## wasf2 Wiskott-Aldrich syndrome protein family member, Danio rerio [A0A8M1P4I3]

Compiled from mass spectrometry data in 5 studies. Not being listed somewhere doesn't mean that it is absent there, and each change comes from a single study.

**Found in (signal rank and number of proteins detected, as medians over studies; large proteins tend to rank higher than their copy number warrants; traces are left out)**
PAC2 cells	no. 1400 of 6400 (1 study)
liver	no. 1900 of 5200 (1 study)
larval trunk	no. 2600 of 5700 (1 study)
atrium	no. 2900 of 5300 (1 study)
ventricle	no. 2900 of 5000 (1 study)
sperm	no. 2900 of 4700 (1 study)